**atpA, ATP synthase subunit alpha, Helicobacter pylori**

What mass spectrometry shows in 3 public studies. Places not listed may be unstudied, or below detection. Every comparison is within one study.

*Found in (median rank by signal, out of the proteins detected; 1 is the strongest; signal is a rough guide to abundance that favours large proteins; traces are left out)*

- cultured cells [rank 52 of 1100 (3 studies, 33 to 94)]

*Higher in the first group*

- shaving supernatant of live Helicobacter pylori strain J99 cells; trypsin shaving vs no trypsin, 20 min, unfixed cells: 1.5x (n=4)
- shaving supernatant of live Helicobacter pylori strain J99 cells; trypsin shaving vs no trypsin, 30 min, PFA-fixed cells: 1.7x (n=4)